**Homo sapiens NXT1, NTF2-related export protein 1**

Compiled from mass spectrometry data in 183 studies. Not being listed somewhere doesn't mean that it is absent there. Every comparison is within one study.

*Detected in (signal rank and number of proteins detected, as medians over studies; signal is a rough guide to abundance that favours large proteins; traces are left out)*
- patient-derived glioblastoma cells; #1100 of 4100 (1 study)
- Merkel cell carcinoma xenograft tumor (Homo sapiens with Mus musculus); #2100 of 11000 (1 study)
- telencephalic organoids; #1800 of 5900 (1 study)
- OV81.2 cells; #2200 of 7200 (1 study)
- PEO1 cells; #2100 of 6300 (1 study)
- OV231 cells; #2600 of 7200 (1 study)
- fibroblasts; #2800 of 7600 (1 study)
- MelJuSo cells; #2800 of 6700 (1 study)
- EBC-1 cells; #2900 of 7100 (1 study)
- HAP1 cells; #2900 of 7000 (4 studies, 2800 to 3100)
- Kasumi-1 cells; #2200 of 4200 (1 study)
- OVCAR-3 cells; #3100 of 7300 (1 study)
- neurons; #2700 of 5800 (1 study)
- neural stem cells; #3300 of 8400 (2 studies, 2600 to 4100)
- double-positive cells; #2800 of 5800 (1 study)
- LUHMES cells; #2600 of 4700 (2 studies, 2000 to 3200)
- MIA PaCa-2 cells; #3000 of 6100 (5 studies, 2100 to 4100)
- NCI-H1650 cells; #2200 of 3300 (1 study)
- HEL cells; #2900 of 5500 (1 study)
- cholangiocytes; #3400 of 7500 (1 study)
- neural progenitor cells; #3400 of 7300 (3 studies, 2900 to 4600)
- Jurkat cells; #3700 of 8400 (3 studies, 1400 to 3800)
- SK-N-BE(2)-C cells; #2800 of 4700 (1 study)
- LS174T cells; #3100 of 6000 (1 study)
- SW1463 cells; #3800 of 8600 (1 study)
- colorectal tumor; #4100 of 10000 (1 study)
- cancer cell lines; #3500 of 7300 (1 study)
- HEK293T cells; #3600 of 7300 (9 studies, middle half 2400 to 3700)
- A2780 cells; #3600 of 7300 (1 study)
- induced pluripotent stem cells; #3800 of 7900 (3 studies, 1700 to 5200)
- MDA-MB-231 cells; #3200 of 5400 (6 studies, 1200 to 4700)
- HepG2 cells; #3700 of 7500 (8 studies, middle half 3300 to 4700)
- SW620 cells; #3600 of 6800 (3 studies, 2300 to 4100)
- jejunal enteroids; #3600 of 6700 (1 study)
- NCI-H660 cells; #4200 of 9500 (1 study)
- A375 cells; #3500 of 6400 (6 studies, 2900 to 4900)
- SW480 cells; #4000 of 8500 (3 studies, 2500 to 6200)
- CD8+ CAR-T cells; #3500 of 6400 (1 study)
- Huh7 cells; #3900 of 7900 (6 studies, 2700 to 6900)
- iPSC-derived cardiomyocytes; #4100 of 8600 (2 studies, 1700 to 6500)
- MD55A3 cells; #3900 of 7700 (1 study)
- SNU-C5 cells (Homo sapiens with Escherichia coli); #4300 of 9100 (1 study)
- Ishikawa cells; #3700 of 6800 (1 study)
- HEK293T cells (Homo sapiens with Severe acute respiratory syndrome coronavirus 2); #3300 of 5200 (1 study)
- HEK293 cells; #3800 of 7100 (17 studies, middle half 3400 to 4000)
- SNU-C5 cells; #4100 of 8000 (1 study)
- A549 cells; #4100 of 7900 (7 studies, 2500 to 5600)
- H441 cells; #4000 of 7600 (1 study)
- U2OS cells; #4100 of 8000 (3 studies, 2400 to 5100)
- DLD-1 cells; #4100 of 7800 (4 studies, 1800 to 4600)
- A673 cells; #3700 of 6300 (1 study)
- HMC3 cells; #4200 of 8100 (2 studies, 4100 to 4300)
- cardiac organoids; #3900 of 6600 (1 study)
- articular chondrocytes; #4100 of 7200 (1 study)
- 293T cells; #4300 of 7600 (1 study)
- HT-29 cells; #4600 of 8600 (2 studies, 4100 to 5000)
- 293T cells (Homo sapiens with Severe acute respiratory syndrome coronavirus 2); #4300 of 7600 (1 study)
- SH-SY5Y cells; #4100 of 6800 (2 studies, 3900 to 4400)
- Huh7 cells (Homo sapiens with Severe acute respiratory syndrome coronavirus 2); #4400 of 7600 (1 study)
- Panc 10.05 cells; #3700 of 5500 (1 study)
- BT-474 cells; #4500 of 8000 (2 studies, 3500 to 5600)
- KM12 cells; #4200 of 6700 (1 study)
- 1321N1 cells; #5300 of 11000 (1 study)
- AML cells; #3900 of 6000 (1 study)
- iPSC-derived neurons; #4000 of 6100 (2 studies, 2700 to 5300)
- PSN1 cells; #4800 of 8900 (1 study)
- luminal progenitor cells; #4000 of 5800 (1 study)
- HCT116 cells; #4500 of 7500 (6 studies, 3100 to 6800)
- GP2d cells; #4300 of 6700 (1 study)
- HFFF2 cells (Homo sapiens with Human betaherpesvirus 5); #4300 of 6800 (1 study)
- N/TERT-1 keratinocytes; #4400 of 6900 (1 study)
- LNCaP cells; #5000 of 8800 (1 study)
- PANC-1 cells; #4700 of 7800 (1 study)
- OVCAR-8 cells; #4200 of 6000 (1 study)
- HUVEC; #4800 of 7900 (2 studies, 4300 to 5400)
- KM12C cells; #4500 of 6800 (1 study)
- RKO cells; #4700 of 7400 (1 study)
- fibroblasts (Homo sapiens with human cytomegalovirus); #4400 of 6600 (1 study)
- TEX cells; #4500 of 6800 (1 study)
- PC-3 cells; #5000 of 8300 (2 studies, 4800 to 5200)
- K562 cells; #4600 of 7000 (5 studies, 3100 to 4900)
- MEG-01 cells; #4800 of 7400 (1 study)
- NB1 cells; #4600 of 6700 (1 study)
- MCF7 cells; #5000 of 7900 (4 studies, 4600 to 5500)
- OECM-1 cells; #4600 of 6700 (1 study)
- KM12SM cells; #4600 of 6700 (1 study)
- SU.86.86 cells; #5000 of 7900 (1 study)
- prostate cancer cells; #5600 of 9600 (1 study)
- HEK293 Flp-In cells; #5300 of 8400 (1 study)
- Flp-In 293 cells; #5000 of 7700 (1 study)
- iPSC-derived macrophages; #5500 of 9100 (1 study)
- BE(2)-C cells; #5000 of 7400 (1 study)
- Caco-2 cells; #5000 of 7400 (1 study)
- lymphoma cell lines; #5600 of 9100 (1 study)
- 22Rv1 cells; #5100 of 7300 (1 study)
- embryonic stem cells; #5700 of 9200 (2 studies, 5300 to 6100)
- Caco-2 cells (Homo sapiens with Severe acute respiratory syndrome coronavirus 2); #5100 of 7400 (1 study)
- iPSC-derived astrocytes (Homo sapiens with JC polyomavirus); #5200 of 7600 (1 study)
- T-REx-293 cells; #5700 of 8900 (1 study)
- MM.1S cells; #5600 of 8300 (1 study)
- iPSC-derived neural cells; #5600 of 8300 (1 study)
- trophectoderm-like cells; #5700 of 8600 (1 study)
- endothelial colony forming cells; #5700 of 8300 (1 study)
- LS1034 cells; #5500 of 7900 (1 study)
- ARPE-19 cells; #5600 of 8300 (1 study)
- D283 Med cells; #6100 of 9600 (1 study)
- embryoid bodies; #6200 of 8900 (1 study)
- LS180 cells; #6900 of 11000 (1 study)

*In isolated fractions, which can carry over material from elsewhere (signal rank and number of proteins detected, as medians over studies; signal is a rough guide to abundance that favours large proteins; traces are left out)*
- MDA-MB-231 cells, nucleus; #1100 of 4600 (1 study)
- SW480 cells, culture medium; #1100 of 5100 (1 study)

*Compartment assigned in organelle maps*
- nucleus; NCI-H1568 cells, NCI-H1975 cells, NCI-H727 cells, Flp-In 293 cells, HEK293 cells, CFBE41o- cells

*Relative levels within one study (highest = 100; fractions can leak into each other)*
- endometrium cancer cell lines 100, bone cancer cell lines 90, pancreas cancer cell lines 68, liver cancer cell lines 66, down to kidney cancer cell lines 34
- PH5CH cells 100, PH5CM-LTb1 cells 85, PH5CH-LTm cells 77, Hep3B cells 76, down to SNU-387 cells 27
- fractions of neural stem cells: nucleus 100, whole 44, cytosol 26

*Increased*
- influenza A virus infection (18 h) vs mock, in human A549 cells: 1.6× (n=3)
- doxycycline-induced EWSR1-FLI1 knockdown vs untreated, in human CHLA-10 Ewing sarcoma cells with doxycycline-inducible EWSR1-FLI1 shRNA: 1.7× (n=3)
- chronic heat stress 39 °C for 1 day vs 37 °C, wild type, in human HEK293T cells: 1.6× (n=3)
- ATG12 knockout vs wild type, in day-12 induced neurons derived from human H9 embryonic stem cells: 2.1× (n=3)
- day 3 of neuronal differentiation vs undifferentiated iPSCs, in human KOLF2.1J iPSCs differentiated into neurons in culture: 1.6× (n=5)
- day 7 of neuronal differentiation vs undifferentiated iPSCs, in human KOLF2.1J iPSCs differentiated into neurons in culture: 1.9× (n=5)
- day 7 of differentiation vs day 0 iPSCs, in human Ff-I01 iPSCs differentiated into hepatocyte-like cells in 2D culture: 2× (n=3)
- day 9 of differentiation vs day 0 iPSCs, in human Ff-I01 iPSCs differentiated into hepatocyte-like cells in 2D culture: 1.8× (n=3)
- large cell neuroendocrine carcinoma vs adenocarcinoma, in early-stage non-small cell lung cancer tumours: 1.6× (n=10)
- 5 uM brequinar (24 h) vs DMSO, in human PaTu-8988T pancreatic cancer cells: 1.4× (n=3)
- 12 h after enzymatic dissociation vs undissociated monolayer, in human induced pluripotent stem cell-derived retinal pigment epithelium monolayers: 1.4× (n=3)
- H2O2 (60 min) vs untreated, in chromatin fraction of human U2OS cells: 1.5× (n=4)

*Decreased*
- replicative senescent vs proliferative, in total lysate of human IMR90 lung fibroblasts: 1.5× (n=4)
- Ngn2-induced neurons (18 days) vs hiPSCs, in human hiPSC-derived Ngn2-induced neurons vs human hiPSCs: 2.6× (n=2)
- day 1 vs day 0 of neuronal differentiation, in H9 human embryonic stem cells differentiating into induced neurons by NGN2 induction: 1.5× (n=2)
- day 2 vs day 0 of neuronal differentiation, in H9 human embryonic stem cells differentiating into induced neurons by NGN2 induction: 1.8× (n=2)
- day 4 vs day 0 of neuronal differentiation, in H9 human embryonic stem cells differentiating into induced neurons by NGN2 induction: 1.9× (n=2)
- day 6 vs day 0 of neuronal differentiation, in H9 human embryonic stem cells differentiating into induced neurons by NGN2 induction: 1.6× (n=2)
- day 60 vs day 5 of maturation, wild type, in human iPSC-derived cardiomyocytes: quantified only in WT day 5 (n=3)
- day 21 of differentiation vs day 0 iPSCs, in human Ff-I01 iPSCs differentiated into hepatocyte-like cells in 2D culture: 1.6× (n=3)
- tamoxifen-resistant (TAMR) vs parental, both serum-starved and unstimulated, in human MCF7 breast cancer cells: 1.5× (n=3)
- long-term estrogen-deprived (LTED) cells in their own estrogen-free medium vs parental cells in normal medium, in human MCF7 breast cancer cells: 1.5× (n=3)
- long-term estrogen deprivation vs parental regular medium, in human MCF7 breast cancer cells: 1.7× (n=3)
- palbociclib (7 days) vs DMSO, in serum-containing medium, in human MDA-MB-231 breast cancer cells: 1.5× (n=2)
- palbociclib (7 days) vs DMSO, serum-free medium for the last 24 h, in human MDA-MB-231 breast cancer cells: 1.4× (n=3)
- day 10 vs day 1 of differentiation, without IGF1, in primary human myotubes differentiated in culture from skeletal muscle myoblasts in serum-free medium: 2.7× (n=4)
- day 10 vs day 1 of differentiation, with IGF1, in primary human myotubes differentiated in culture from skeletal muscle myoblasts in serum-free medium: 1.8× (n=4)
- RMC-7977 (168 h) vs DMSO, in human PANC-1 pancreatic cancer cells: 2.1× (n=3)
- day 59 duct-like organoids vs day 13 pancreatic progenitors, in pancreatic cells differentiated in vitro from human embryonic stem cell line HUES8: 1.4× (n=3)
- day 3 vs day 0 of neuronal induction, 2D culture, in human ReNcell neural stem cells differentiated into neurons: 2× (n=2)
- day 8 vs day 0 of neuronal induction, 2D culture, in human ReNcell neural stem cells differentiated into neurons: 2.6× (n=2)
- day 18 vs day 0 of neuronal induction, 2D culture, in human ReNcell neural stem cells differentiated into neurons: 4× (n=2)
- 500 nM decitabine vs untreated, in human SKOV3-IP1 ovarian cancer cells: quantified only in control (n=3)

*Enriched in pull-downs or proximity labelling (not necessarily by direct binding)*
- IL-12alpha co-IP vs empty vector, both UV-irradiated, in co-immunoprecipitates from transfected human cells: 2.4× (n=3)
- IL-23alpha co-IP vs empty vector, both UV-irradiated, in co-immunoprecipitates from transfected human cells: 3× (n=3)
- 2'MOE phosphorothioate SSO pull-down vs beads alone, in streptavidin bead pull-downs from lysates of differentiated human KM571 muscle cells: quantified only in 2'MOE SSO (n=3)
- TurboID-CSN5 with biotin vs without biotin, in streptavidin pull-downs from human RPMI8226 cells expressing TurboID-CSN5: quantified only in biotin (n=3)

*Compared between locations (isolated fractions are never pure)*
- nucleus vs cytoplasm in mock-infected cells, in Homo sapiens cultured cells: 21× higher (n=4)
- nuclear fraction vs cytoplasmic fraction, in Homo sapiens HEK293F cells: 3.7× higher (n=4)
- HepG2 cells vs PH5CH hepatocytes, in Homo sapiens: 1.7× lower (n=3)
- nucleus vs whole cell input, in human neural stem cells: 2.2× higher (n=4)
- nucleus vs cytosol, in human neural stem cells: 3.8× higher (n=4)